# Uncharacterized protein (A0A0D9SDI7), Chlorocebus sabaeus

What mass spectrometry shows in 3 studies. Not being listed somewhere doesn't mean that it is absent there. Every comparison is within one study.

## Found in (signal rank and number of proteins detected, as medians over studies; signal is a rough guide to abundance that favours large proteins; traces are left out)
COS-7 cells  rank 1700 of 7900 (1 study)
Vero E6 cells (Chlorocebus sabaeus with Severe acute respiratory syndrome coronavirus 2)  rank 3400 of 5300 (2 studies, 2700 to 4100)
Vero E6 cells  rank 4000 of 6100 (1 study)